Title: ALDOA – Fructose-bisphosphate aldolase, Canis lupus

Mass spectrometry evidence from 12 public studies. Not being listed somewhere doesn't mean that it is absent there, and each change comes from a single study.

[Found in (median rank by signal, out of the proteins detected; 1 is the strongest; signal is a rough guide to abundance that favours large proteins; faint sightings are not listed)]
* SI-6 cells (Canis lupus familiaris with Influenza A virus) — no. 22 of 1300 (1 study)
* MDCK cells (Canis lupus familiaris with Influenza A virus) — no. 26 of 1300 (1 study)
* endothelial colony-forming cells — no. 72 of 7200 (1 study)
* mammary tumor — no. 48 of 2000 (1 study)
* mammary gland stroma — no. 69 of 160 (1 study)
* cerebrospinal fluid — no. 310 of 1000 (1 study)

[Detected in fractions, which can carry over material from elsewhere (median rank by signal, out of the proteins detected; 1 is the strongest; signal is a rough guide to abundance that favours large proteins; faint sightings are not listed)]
* duodenum, mucus — no. 49 of 3300 (1 study)
* proximal colon, mucus — no. 50 of 3200 (1 study)
* ileum, mucus — no. 51 of 3100 (1 study)
* distal colon, mucus — no. 59 of 3600 (1 study)
* jejunum, mucus — no. 63 of 3500 (1 study)
* cecum, mucus — no. 62 of 2700 (1 study)
* adipose-derived mesenchymal stem cells, culture medium — no. 29 of 580 (2 studies, 20 to 38)
* MDCK cells, extracellular vesicles — no. 62 of 680 (2 studies, 57 to 68)
* dog uterine stromal cells, extracellular vesicles — no. 180 of 2200 (1 study)
* cerebrospinal fluid, SEC fraction 5 — no. 170 of 1200 (1 study)
* cerebrospinal fluid, extracellular vesicles — no. 300 of 1300 (1 study)

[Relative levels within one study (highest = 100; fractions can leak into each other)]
* fractions of cerebrospinal fluid: SEC fraction 5 100, extracellular vesicles 67, whole 35, SEC fraction 4 24, down to depleted of abundant proteins 23

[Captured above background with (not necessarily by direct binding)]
* Pals1-APEX2-EGFP with H2O2 (0 min) vs no-peroxide control [streptavidin pull-downs of APEX2 proximity-labelled proteins from MDCK-II cells]: 7.6x (n=3)